3-hydroxyanthranilate 3,4-dioxygenase (bna1), Neurospora crassa [Q7SDX3]

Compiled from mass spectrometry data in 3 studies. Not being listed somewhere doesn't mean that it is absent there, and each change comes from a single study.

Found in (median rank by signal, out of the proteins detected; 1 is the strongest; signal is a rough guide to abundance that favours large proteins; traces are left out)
conidia: no. 680 of 3600 (1 study)
mycelium: no. 980 of 3600 (1 study)
cultured cells: no. 1100 of 3200 (2 studies, 560 to 1600)